**CTHT_0001270 (2-oxoglutarate dehydrogenase, mitochondrial), Chaetomium thermophilum**

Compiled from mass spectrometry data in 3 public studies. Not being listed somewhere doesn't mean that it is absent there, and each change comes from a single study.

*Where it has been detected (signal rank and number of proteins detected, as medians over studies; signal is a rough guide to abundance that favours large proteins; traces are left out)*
  mycelium [no. 54 of 3700 (1 study)]
  cultured cells [no. 360 of 5000 (1 study)]

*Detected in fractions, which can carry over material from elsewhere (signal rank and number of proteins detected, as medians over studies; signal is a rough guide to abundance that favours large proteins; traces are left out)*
  cultured cells, high-molecular-weight SEC fractions [no. 210 of 3000 (1 study)]